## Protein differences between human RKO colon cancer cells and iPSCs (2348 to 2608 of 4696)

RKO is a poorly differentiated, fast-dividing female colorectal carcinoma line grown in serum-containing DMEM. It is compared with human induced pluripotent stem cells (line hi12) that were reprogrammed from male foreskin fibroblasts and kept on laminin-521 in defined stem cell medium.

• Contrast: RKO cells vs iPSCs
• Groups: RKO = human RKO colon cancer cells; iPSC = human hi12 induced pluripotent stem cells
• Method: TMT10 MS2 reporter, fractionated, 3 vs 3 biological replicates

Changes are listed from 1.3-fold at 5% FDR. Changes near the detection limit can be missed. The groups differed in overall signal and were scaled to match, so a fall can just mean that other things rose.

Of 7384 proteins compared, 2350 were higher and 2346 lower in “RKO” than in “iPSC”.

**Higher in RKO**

| symbol | protein | fold | same direction in |
| --- | --- | --- | --- |
| KPNA1 | Importin subunit alpha-5 | 1.9-fold | 3/3 |
| AKAP1 | A-kinase anchor protein 1, mitochondrial | 1.9-fold | 3/3 |
| OSBPL3 | Oxysterol-binding protein-related protein 3 | 1.9-fold | 3/3 |
| PRKAR2A | cAMP-dependent protein kinase type II-alpha regulatory subunit | 1.9-fold | 3/3 |
| BAP1 | Ubiquitin carboxyl-terminal hydrolase BAP1 | 1.9-fold | 3/3 |
| NIFK | MKI67 FHA domain-interacting nucleolar phosphoprotein | 1.9-fold | 3/3 |
| BLVRB | Flavin reductase (NADPH) | 1.9-fold | 3/3 |
| SH2B1 | SH2B adapter protein 1 | 1.9-fold | 3/3 |
| NDUFA4 | Cytochrome c oxidase subunit NDUFA4 | 1.9-fold | 3/3 |
| UCHL5 | Ubiquitin carboxyl-terminal hydrolase isozyme L5 | 1.9-fold | 3/3 |
| OSBP | Oxysterol-binding protein 1 | 1.8-fold | 3/3 |
| OTUD6B | Deubiquitinase OTUD6B | 1.8-fold | 3/3 |
| SERPINB1 | Leukocyte elastase inhibitor | 1.8-fold | 3/3 |
| APPL2 | DCC-interacting protein 13-beta | 1.8-fold | 3/3 |
| TRAF2 | TNF receptor-associated factor 2 | 1.8-fold | 3/3 |
| NGRN | Neugrin | 1.8-fold | 3/3 |
| LDHB | L-lactate dehydrogenase B chain | 1.8-fold | 3/3 |
| HEXIM1 | Protein HEXIM1 | 1.8-fold | 3/3 |
| WDR48 | WD repeat-containing protein 48 | 1.8-fold | 3/3 |
| HADHA | Trifunctional enzyme subunit alpha, mitochondrial | 1.8-fold | 3/3 |
| C12orf57 | Protein C10 | 1.8-fold | 3/3 |
| COPG1 | Coatomer subunit gamma-1 | 1.8-fold | 3/3 |
| EIF2S2 | Eukaryotic translation initiation factor 2 subunit 2 | 1.8-fold | 3/3 |
| ETFB | Electron transfer flavoprotein subunit beta | 1.8-fold | 3/3 |
| CDK9 | Cyclin-dependent kinase 9 | 1.8-fold | 3/3 |
| INIP | SOSS complex subunit C | 1.8-fold | 3/3 |
| EIF2AK2 | Interferon-induced, double-stranded RNA-activated protein kinase | 1.8-fold | 3/3 |
| ZC3HAV1L | Zinc finger CCCH-type antiviral protein 1-like | 1.8-fold | 3/3 |
| SLC25A20 | Mitochondrial carnitine/acylcarnitine carrier protein | 1.8-fold | 3/3 |
| COMT | Catechol O-methyltransferase | 1.8-fold | 3/3 |
| POMGNT1 | Protein O-linked-mannose beta-1,2-N-acetylglucosaminyltransferase 1 | 1.8-fold | 3/3 |
| ENO2 | Gamma-enolase | 1.8-fold | 3/3 |
| PLOD3 | Multifunctional procollagen lysine hydroxylase and glycosyltransferase LH3 | 1.8-fold | 3/3 |
| TIMELESS | Protein timeless homolog | 1.8-fold | 3/3 |
| VWF | von Willebrand factor | 1.8-fold | 3/3 |
| VPS28 | Vacuolar protein sorting-associated protein 28 homolog | 1.8-fold | 3/3 |
| RNASEH2B | Ribonuclease H2 subunit B | 1.8-fold | 3/3 |
| PLCG2 | 1-phosphatidylinositol 4,5-bisphosphate phosphodiesterase gamma-2 | 1.8-fold | 3/3 |
| GGNBP2 | Gametogenetin-binding protein 2 | 1.8-fold | 3/3 |
| ARHGEF12 | Rho guanine nucleotide exchange factor 12 | 1.8-fold | 3/3 |
| PLEKHA3 | Pleckstrin homology domain-containing family A member 3 | 1.8-fold | 3/3 |
| CDK8/CDK19 | Cyclin-dependent kinase 8 | 1.8-fold | 3/3 |
| MTA2 | Metastasis-associated protein MTA2 | 1.8-fold | 3/3 |
| HSD17B12 | Very-long-chain 3-oxoacyl-CoA reductase | 1.8-fold | 3/3 |
| ABHD11 | sn-1-specific diacylglycerol lipase ABHD11 | 1.8-fold | 3/3 |
| TMEM245 | Transmembrane protein 245 | 1.8-fold | 3/3 |
| FLYWCH2 | FLYWCH family member 2 | 1.8-fold | 3/3 |
| PKMYT1 | Membrane-associated tyrosine- and threonine-specific cdc2-inhibitory kinase | 1.8-fold | 3/3 |
| NAMPT | Nicotinamide phosphoribosyltransferase | 1.8-fold | 3/3 |
| SERF1A | Small EDRK-rich factor 1 | 1.8-fold | 3/3 |
| KLHL8 | Kelch-like protein 8 | 1.8-fold | 3/3 |
| ERCC6 | DNA excision repair protein ERCC-6 | 1.8-fold | 3/3 |
| EBAG9 | Receptor-binding cancer antigen expressed on SiSo cells | 1.8-fold | 3/3 |
| DUSP12 | Dual specificity protein phosphatase 12 | 1.8-fold | 3/3 |
| PLBD1 | Phospholipase B-like 1 | 1.8-fold | 3/3 |
| BNIP1 | Vesicle transport protein SEC20 | 1.8-fold | 3/3 |
| MOV10 | Helicase MOV-10 | 1.8-fold | 3/3 |
| FABP5 | Fatty acid-binding protein 5 | 1.8-fold | 3/3 |
| STXBP1 | Syntaxin-binding protein 1 | 1.8-fold | 3/3 |
| CCDC25 | Coiled-coil domain-containing protein 25 | 1.8-fold | 3/3 |
| OPA1 | Dynamin-like GTPase OPA1, mitochondrial | 1.8-fold | 3/3 |
| PCID2 | PCI domain-containing protein 2 | 1.8-fold | 3/3 |
| SDHAF2 | Succinate dehydrogenase assembly factor 2, mitochondrial | 1.8-fold | 3/3 |
| ZMYND11 | Zinc finger MYND domain-containing protein 11 | 1.8-fold | 3/3 |
| LAS1L | Ribosomal biogenesis protein LAS1L | 1.8-fold | 3/3 |
| RPS6KA3 | Ribosomal protein S6 kinase alpha-3 | 1.8-fold | 3/3 |
| PEX11B | Peroxisomal membrane protein 11B | 1.8-fold | 3/3 |
| RASA1 | Ras GTPase-activating protein 1 | 1.8-fold | 3/3 |
| TAPBP | Tapasin | 1.8-fold | 3/3 |
| LRRC58 | Leucine-rich repeat-containing protein 58 | 1.8-fold | 3/3 |
| GPRIN1 | G protein-regulated inducer of neurite outgrowth 1 | 1.8-fold | 3/3 |
| METTL5 | rRNA N(6)-adenosine-methyltransferase METTL5 | 1.8-fold | 3/3 |
| OCRL | Inositol polyphosphate 5-phosphatase OCRL | 1.8-fold | 3/3 |
| NOL11 | Nucleolar protein 11 | 1.8-fold | 3/3 |
| MAPK1 | Mitogen-activated protein kinase 1 | 1.8-fold | 3/3 |
| NAB1 | NGFI-A-binding protein 1 | 1.8-fold | 3/3 |
| SOS1 | Son of sevenless homolog 1 | 1.8-fold | 3/3 |
| ITSN2 | Intersectin-2 | 1.8-fold | 3/3 |
| HDDC2 | 5'-deoxynucleotidase HDDC2 | 1.8-fold | 3/3 |
| ALG5 | Dolichyl-phosphate beta-glucosyltransferase | 1.8-fold | 3/3 |
| ZFP91 | E3 ubiquitin-protein ligase ZFP91 | 1.8-fold | 3/3 |
| RETSAT | All-trans-retinol 13,14-reductase | 1.8-fold | 3/3 |
| R3HCC1 | R3H and coiled-coil domain-containing protein 1 | 1.8-fold | 3/3 |
| DSTYK | Dual serine/threonine and tyrosine protein kinase | 1.8-fold | 3/3 |
| SPATA20 | Spermatogenesis-associated protein 20 | 1.8-fold | 3/3 |
| JMJD6 | Bifunctional arginine demethylase and lysyl-hydroxylase JMJD6 | 1.8-fold | 3/3 |
| EIF2B1 | Translation initiation factor eIF2B subunit alpha | 1.8-fold | 3/3 |
| DYNC2LI1 | Cytoplasmic dynein 2 light intermediate chain 1 | 1.8-fold | 3/3 |
| NAPA | Alpha-soluble NSF attachment protein | 1.8-fold | 3/3 |
| VPS25 | Vacuolar protein-sorting-associated protein 25 | 1.8-fold | 3/3 |
| MAPKAPK3 | MAP kinase-activated protein kinase 3 | 1.8-fold | 3/3 |
| MTBP | Mdm2-binding protein | 1.8-fold | 3/3 |
| RAB23 | Ras-related protein Rab-23 | 1.8-fold | 3/3 |
| KCTD10 | BTB/POZ domain-containing adapter for CUL3-mediated RhoA degradation protein 3 | 1.8-fold | 3/3 |
| MARS2 | Methionine--tRNA ligase, mitochondrial | 1.8-fold | 3/3 |
| IARS1 | Isoleucine--tRNA ligase, cytoplasmic | 1.8-fold | 3/3 |
| LSM1 | U6 snRNA-associated Sm-like protein LSm1 | 1.8-fold | 3/3 |
| MAP4K5 | Mitogen-activated protein kinase kinase kinase kinase 5 | 1.8-fold | 3/3 |
| TRIM36 | E3 ubiquitin-protein ligase TRIM36 | 1.8-fold | 3/3 |
| TEX2 | Testis-expressed protein 2 | 1.8-fold | 3/3 |
| RAD51D | DNA repair protein RAD51 homolog 4 | 1.8-fold | 3/3 |
| XRN1 | 5'-3' exoribonuclease 1 | 1.8-fold | 3/3 |
| FKBP9 | Peptidyl-prolyl cis-trans isomerase FKBP9 | 1.8-fold | 3/3 |
| PNPT1 | Polyribonucleotide nucleotidyltransferase 1, mitochondrial | 1.8-fold | 3/3 |
| IKBKB | Inhibitor of nuclear factor kappa-B kinase subunit beta | 1.8-fold | 3/3 |
| REEP5 | Receptor expression-enhancing protein 5 | 1.8-fold | 3/3 |
| PHF8 | Histone lysine demethylase PHF8 | 1.8-fold | 3/3 |
| PFDN6 | Prefoldin subunit 6 | 1.8-fold | 3/3 |
| SCRIB | Protein scribble homolog | 1.8-fold | 3/3 |
| TBC1D13 | TBC1 domain family member 13 | 1.8-fold | 3/3 |
| SUPV3L1 | ATP-dependent RNA helicase SUPV3L1, mitochondrial | 1.8-fold | 3/3 |
| UBE2T | Ubiquitin-conjugating enzyme E2 T | 1.8-fold | 3/3 |
| DIS3L2 | DIS3-like exonuclease 2 | 1.8-fold | 3/3 |
| DYNLL1 | Dynein light chain 1, cytoplasmic | 1.8-fold | 3/3 |
| MRPS12 | Small ribosomal subunit protein uS12m | 1.8-fold | 3/3 |
| CCDC85C | Coiled-coil domain-containing protein 85C | 1.8-fold | 3/3 |
| CDYL | Chromodomain Y-like protein | 1.8-fold | 3/3 |
| CARNMT1 | Carnosine N-methyltransferase | 1.8-fold | 3/3 |
| ARF6 | ADP-ribosylation factor 6 | 1.8-fold | 3/3 |
| SLK | STE20-like serine/threonine-protein kinase | 1.8-fold | 3/3 |
| RRAGA/RRAGB | Ras-related GTP-binding protein A | 1.8-fold | 3/3 |
| ABCD3 | ATP-binding cassette sub-family D member 3 | 1.8-fold | 3/3 |
| THOP1 | Thimet oligopeptidase | 1.8-fold | 3/3 |
| TOLLIP | Toll-interacting protein | 1.8-fold | 3/3 |
| CHURC1 | Protein Churchill | 1.8-fold | 3/3 |
| CDK6 | Cyclin-dependent kinase 6 | 1.8-fold | 3/3 |
| EXOSC3 | Exosome complex component RRP40 | 1.8-fold | 3/3 |
| ZNF830 | Zinc finger protein 830 | 1.8-fold | 3/3 |
| AP5B1 | AP-5 complex subunit beta-1 | 1.8-fold | 3/3 |
| H4C1 | Histone H4 | 1.8-fold | 3/3 |

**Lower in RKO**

| symbol | protein | fold | same direction in |
| --- | --- | --- | --- |
| HYOU1 | Hypoxia up-regulated protein 1 | 2-fold | 3/3 |
| TUT1 | Speckle targeted PIP5K1A-regulated poly(A) polymerase | 2-fold | 3/3 |
| GATD3 | Glutamine amidotransferase-like class 1 domain-containing protein 3, mitochondrial | 2-fold | 3/3 |
| ZNF587B/ZNF552/ZNF814 | Zinc finger protein 587B | 2-fold | 3/3 |
| KAT14 | Cysteine-rich protein 2-binding protein | 2-fold | 3/3 |
| RNF114 | E3 ubiquitin-protein ligase RNF114 | 2-fold | 3/3 |
| SMARCA4 | SWI/SNF-related matrix-associated actin-dependent regulator of chromatin subfamily A member 4 | 2-fold | 3/3 |
| APPL1 | DCC-interacting protein 13-alpha | 2-fold | 3/3 |
| ZBED5 | Zinc finger BED domain-containing protein 5 | 2-fold | 3/3 |
| USP28 | Ubiquitin carboxyl-terminal hydrolase 28 | 1.9-fold | 3/3 |
| CCDC71L | Coiled-coil domain-containing protein 71L | 1.9-fold | 3/3 |
| MTG1 | Mitochondrial ribosome-associated GTPase 1 | 1.9-fold | 3/3 |
| YTHDC1 | YTH domain-containing protein 1 | 1.9-fold | 3/3 |
| SEPTIN9 | Septin-9 | 1.9-fold | 3/3 |
| LLGL2 | LLGL scribble cell polarity complex component 2 | 1.9-fold | 3/3 |
| HMGB3 | High mobility group protein B3 | 1.9-fold | 3/3 |
| CDC7 | Cell division cycle 7-related protein kinase | 1.9-fold | 3/3 |
| SARG | Specifically androgen-regulated gene protein | 1.9-fold | 3/3 |
| AAK1 | AP2-associated protein kinase 1 | 1.9-fold | 3/3 |
| BRD9 | Bromodomain-containing protein 9 | 1.9-fold | 3/3 |
| IFT81 | Intraflagellar transport protein 81 homolog | 1.9-fold | 3/3 |
| GTF2H2C/GTF2H2 | General transcription factor IIH subunit 2-like protein | 1.9-fold | 3/3 |
| NUS1 | Dehydrodolichyl diphosphate synthase complex subunit NUS1 | 1.9-fold | 3/3 |
| TFDP1 | Transcription factor Dp-1 | 1.9-fold | 3/3 |
| NT5DC2 | 5'-nucleotidase domain-containing protein 2 | 1.9-fold | 3/3 |
| TLN2 | Talin-2 | 1.9-fold | 3/3 |
| COQ5 | 2-methoxy-6-polyprenyl-1,4-benzoquinol methylase, mitochondrial | 1.9-fold | 3/3 |
| NUP42 | Nucleoporin NUP42 | 1.9-fold | 3/3 |
| ACAD8 | Isobutyryl-CoA dehydrogenase, mitochondrial | 1.9-fold | 3/3 |
| KNOP1 | Lysine-rich nucleolar protein 1 | 1.9-fold | 3/3 |
| KCT2 | Keratinocyte-associated transmembrane protein 2 | 1.9-fold | 3/3 |
| SMYD4 | Protein-lysine N-methyltransferase SMYD4 | 1.9-fold | 3/3 |
| VPS37C | Vacuolar protein sorting-associated protein 37C | 1.9-fold | 3/3 |
| LGALS3BP | Galectin-3-binding protein | 1.9-fold | 3/3 |
| CCNB1 | G2/mitotic-specific cyclin-B1 | 1.9-fold | 3/3 |
| ARID4A | AT-rich interactive domain-containing protein 4A | 1.9-fold | 3/3 |
| FKBP8 | Peptidyl-prolyl cis-trans isomerase FKBP8 | 1.9-fold | 3/3 |
| PHF20 | PHD finger protein 20 | 1.9-fold | 3/3 |
| SGF29 | SAGA-associated factor 29 | 1.9-fold | 3/3 |
| SRSF11 | Serine/arginine-rich splicing factor 11 | 1.9-fold | 3/3 |
| SMARCB1 | SWI/SNF-related matrix-associated actin-dependent regulator of chromatin subfamily B member 1 | 1.9-fold | 3/3 |
| PPP1R17 | Protein phosphatase 1 regulatory subunit 17 | 1.9-fold | 3/3 |
| RNF2 | E3 ubiquitin-protein ligase RING2 | 1.9-fold | 3/3 |
| ARFGEF1 | Brefeldin A-inhibited guanine nucleotide-exchange protein 1 | 1.9-fold | 3/3 |
| CFI | Complement factor I | 1.9-fold | 3/3 |
| ZFYVE1 | Zinc finger FYVE domain-containing protein 1 | 1.9-fold | 3/3 |
| FAM118B | Protein FAM118B | 1.9-fold | 3/3 |
| TP53 | Cellular tumor antigen p53 | 1.9-fold | 3/3 |
| NPAT | Protein NPAT | 1.9-fold | 3/3 |
| FKBP3 | Peptidyl-prolyl cis-trans isomerase FKBP3 | 1.9-fold | 3/3 |
| SH3BGRL | Adapter SH3BGRL | 1.9-fold | 3/3 |
| ARHGAP23 | Rho GTPase-activating protein 23 | 1.9-fold | 3/3 |
| UBE4B | Ubiquitin conjugation factor E4 B | 1.9-fold | 3/3 |
| LACTB | Serine beta-lactamase-like protein LACTB, mitochondrial | 1.9-fold | 3/3 |
| PFKP | ATP-dependent 6-phosphofructokinase, platelet type | 1.9-fold | 3/3 |
| HMBS | Porphobilinogen deaminase | 1.9-fold | 3/3 |
| CDC42EP4 | Cdc42 effector protein 4 | 1.9-fold | 3/3 |
| CCDC88C | Protein Daple | 1.9-fold | 3/3 |
| PCDHGC3 | Protocadherin gamma-C3 | 1.9-fold | 3/3 |
| CDR2L | Cerebellar degeneration-related protein 2-like | 1.9-fold | 3/3 |
| TPM3 | Tropomyosin 3 | 1.9-fold | 3/3 |
| IRGQ | Immunity-related GTPase family Q protein | 1.9-fold | 3/3 |
| MED7 | Mediator of RNA polymerase II transcription subunit 7 | 1.9-fold | 3/3 |
| UBE2O | (E3-independent) E2 ubiquitin-conjugating enzyme | 1.9-fold | 3/3 |
| SYNE2 | Nesprin-2 | 1.9-fold | 3/3 |
| NIPSNAP1 | Protein NipSnap homolog 1 | 1.9-fold | 3/3 |
| ABRACL | Costars family protein ABRACL | 1.9-fold | 3/3 |
| GMNN | Geminin | 1.9-fold | 3/3 |
| UBL7 | Ubiquitin-like protein 7 | 1.9-fold | 3/3 |
| GFOD2 | Glucose-fructose oxidoreductase domain-containing protein 2 | 1.9-fold | 3/3 |
| RSU1 | Ras suppressor protein 1 | 1.9-fold | 3/3 |
| DPP4 | Dipeptidyl peptidase 4 | 1.9-fold | 3/3 |
| CYB5A | Cytochrome b5 | 1.9-fold | 3/3 |
| GSTT2B/GSTT2 | Glutathione S-transferase theta-2B | 1.9-fold | 3/3 |
| ARHGAP42 | Rho GTPase-activating protein 42 | 1.9-fold | 3/3 |
| SH3D19 | SH3 domain-containing protein 19 | 1.9-fold | 3/3 |
| FRMD8 | FERM domain-containing protein 8 | 1.9-fold | 3/3 |
| ADGRA3 | Adhesion G protein-coupled receptor A3 | 1.9-fold | 3/3 |
| DPF1 | Zinc finger protein neuro-d4 | 1.9-fold | 3/3 |
| CBL | E3 ubiquitin-protein ligase CBL | 1.9-fold | 3/3 |
| S100A4 | Protein S100-A4 | 1.9-fold | 3/3 |
| COQ8A | Atypical kinase COQ8A, mitochondrial | 1.9-fold | 3/3 |
| ADSS2 | Adenylosuccinate synthetase isozyme 2 | 1.9-fold | 3/3 |
| ZNF511 | Zinc finger protein 511 | 1.9-fold | 3/3 |
| KIF20B | Kinesin-like protein KIF20B | 1.9-fold | 3/3 |
| TACC3 | Transforming acidic coiled-coil-containing protein 3 | 1.9-fold | 3/3 |
| INCENP | Inner centromere protein | 1.9-fold | 3/3 |
| SMCR8 | Guanine nucleotide exchange protein SMCR8 | 1.9-fold | 3/3 |
| GSE1 | Genetic suppressor element 1 | 1.9-fold | 3/3 |
| FASN | Fatty acid synthase | 1.9-fold | 3/3 |
| SMARCC1 | SWI/SNF complex subunit SMARCC1 | 1.9-fold | 3/3 |
| POLR1E | DNA-directed RNA polymerase I subunit RPA49 | 1.9-fold | 3/3 |
| H2AZ2/H2AZ1 | Histone H2A.V | 1.9-fold | 3/3 |
| SKIC2 | Superkiller complex protein 2 | 1.9-fold | 3/3 |
| MNT | Max-binding protein MNT | 1.9-fold | 3/3 |
| PCYT2 | Ethanolamine-phosphate cytidylyltransferase | 1.9-fold | 3/3 |
| RNF138 | E3 ubiquitin-protein ligase RNF138 | 1.9-fold | 3/3 |
| ARHGEF19 | Rho guanine nucleotide exchange factor 19 | 1.9-fold | 3/3 |
| STRIP1 | Striatin-interacting protein 1 | 1.9-fold | 3/3 |
| FDPS | Farnesyl pyrophosphate synthase | 1.9-fold | 3/3 |
| BRMS1L | Breast cancer metastasis-suppressor 1-like protein | 1.9-fold | 3/3 |
| KNSTRN | Small kinetochore-associated protein | 1.9-fold | 3/3 |
| EI24 | Etoposide-induced protein 2.4 homolog | 1.9-fold | 3/3 |
| MAML1 | Mastermind-like protein 1 | 1.9-fold | 3/3 |
| YWHAB | 14-3-3 protein beta/alpha | 1.9-fold | 3/3 |
| FKBP10 | Peptidyl-prolyl cis-trans isomerase FKBP10 | 1.9-fold | 3/3 |
| MYOF | Myoferlin | 1.9-fold | 3/3 |
| MEN1 | Menin | 1.9-fold | 3/3 |
| NMRAL1 | NmrA-like family domain-containing protein 1 | 1.9-fold | 3/3 |
| MYO18A | Unconventional myosin-XVIIIa | 1.9-fold | 3/3 |
| TNKS1BP1 | 182 kDa tankyrase-1-binding protein | 1.9-fold | 3/3 |
| ABCF1 | ATP-binding cassette sub-family F member 1 | 1.9-fold | 3/3 |
| GNB1 | Guanine nucleotide-binding protein G(I)/G(S)/G(T) subunit beta-1 | 1.9-fold | 3/3 |
| ING5 | Inhibitor of growth protein 5 | 1.9-fold | 3/3 |
| CHD8 | Chromodomain-helicase-DNA-binding protein 8 | 1.9-fold | 3/3 |
| ANKZF1 | tRNA endonuclease ANKZF1 | 1.9-fold | 3/3 |
| ZBTB2 | Zinc finger and BTB domain-containing protein 2 | 1.9-fold | 3/3 |
| PSIP1 | PC4 and SFRS1-interacting protein | 1.9-fold | 3/3 |
| SCAMP2 | Secretory carrier-associated membrane protein 2 | 1.9-fold | 3/3 |
| BCAR1 | Breast cancer anti-estrogen resistance protein 1 | 1.9-fold | 3/3 |
| BPTF | Nucleosome-remodeling factor subunit BPTF | 1.9-fold | 3/3 |
| DHX36 | ATP-dependent DNA/RNA helicase DHX36 | 1.9-fold | 3/3 |
| ERBB4 | Receptor tyrosine-protein kinase erbB-4 | 1.9-fold | 3/3 |
| MRPS24 | Small ribosomal subunit protein uS3m | 1.9-fold | 3/3 |
| SPAG7 | Sperm-associated antigen 7 | 1.9-fold | 3/3 |
| GGPS1 | Geranylgeranyl pyrophosphate synthase | 1.9-fold | 3/3 |
| METTL15 | 12S rRNA N(4)-cytidine methyltransferase METTL15 | 1.9-fold | 3/3 |
| RPL22 | Large ribosomal subunit protein eL22 | 1.9-fold | 3/3 |
| TECPR2 | Tectonin beta-propeller repeat-containing protein 2 | 1.9-fold | 3/3 |
| SNCG | Gamma-synuclein | 1.9-fold | 3/3 |
| GPATCH2L | G patch domain-containing protein 2-like | 1.9-fold | 3/3 |